**TG 18:2_36:5**

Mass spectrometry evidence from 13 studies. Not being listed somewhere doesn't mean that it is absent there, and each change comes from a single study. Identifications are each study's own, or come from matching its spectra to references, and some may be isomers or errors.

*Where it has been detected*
blood plasma (Homo sapiens) [4 studies]
liver (Mus musculus) [2 studies]
blood serum (Homo sapiens) [1 study]
umbilical cord blood plasma (Homo sapiens) [1 study]
liver tumor (Mus musculus) [1 study]
blood plasma (Mus musculus) [1 study]
white adipose tissue (Myotis lucifugus) [1 study]
liver (Rattus norvegicus) [1 study]

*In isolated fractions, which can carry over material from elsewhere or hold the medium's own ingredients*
SH-SY5Y cells, endolysosomes (Homo sapiens) [1 study]

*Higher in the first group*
long-chain triglyceride ketogenic diet vs control diet [plasma of mice bearing A375 human melanoma xenografts]: 2.8x (n=11)
LCT-MCT ketogenic diet vs control diet [plasma of mice bearing A375 human melanoma xenografts]: 2.3x (n=10)
long-chain triglyceride ketogenic diet vs control diet [plasma of mice bearing WM3000 human melanoma xenografts]: 4x (n=12)
LCT-MCT ketogenic diet vs control diet [plasma of mice bearing WM3000 human melanoma xenografts]: 3.8x (n=12)
long-chain triglyceride ketogenic diet vs control diet [plasma of mice bearing WM3311 human melanoma xenografts]: 1.9x (n=10)
TLR2 ligand (48 h) vs no ligand, both preloaded with acetylated LDL [bone marrow-derived macrophages from male C57BL/6J mice]: 2x (n=4)
TLR3 ligand (48 h) vs no ligand, both preloaded with acetylated LDL [bone marrow-derived macrophages from male C57BL/6J mice]: 7.2x (n=4)
TLR4 ligand (48 h) vs no ligand, both preloaded with acetylated LDL [bone marrow-derived macrophages from male C57BL/6J mice]: 28x (n=4)
TLR7 ligand (48 h) vs no ligand, both preloaded with acetylated LDL [bone marrow-derived macrophages from male C57BL/6J mice]: 17x (n=4)
TLR9 ligand (48 h) vs no ligand, both preloaded with acetylated LDL [bone marrow-derived macrophages from male C57BL/6J mice]: 2.4x (n=4)

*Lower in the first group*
chronic 10% CCl4 vs olive oil control [liver of adult male mice]: 2.6x (n=6)